**TG 26:0_16:0_18:1**

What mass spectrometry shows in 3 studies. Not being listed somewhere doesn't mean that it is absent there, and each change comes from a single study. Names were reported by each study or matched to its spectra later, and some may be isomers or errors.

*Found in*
* superior frontal grey matter (Homo sapiens)	1 study
* superior frontal white matter (Homo sapiens)	1 study
* superior parietal grey matter (Homo sapiens)	1 study
* superior parietal white matter (Homo sapiens)	1 study
* MIA PaCa-2 cells (Homo sapiens)	1 study
* liver (Mus musculus)	1 study

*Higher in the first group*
* hepatocyte-specific Fitm2 knockout vs floxed control, in liver of chow-fed mice: 1.9-fold (n=5)